NAD kinase (nadK), Bordetella pertussis

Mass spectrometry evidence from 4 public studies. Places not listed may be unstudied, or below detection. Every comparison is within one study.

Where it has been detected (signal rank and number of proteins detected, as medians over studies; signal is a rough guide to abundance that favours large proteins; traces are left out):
* cultured cells  rank 590 of 1500 (3 studies, 540 to 700)

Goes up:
* Bordetella pertussis Tohama I cultured in Steiner-Scholte medium; hfq deletion vs wild type, both in iron-depleted medium: 2.8-fold (n=4)
* Bordetella pertussis Tohama I cultured in Steiner-Scholte medium; iron-depleted vs iron-replete medium, hfq mutant: 1.7-fold (n=4)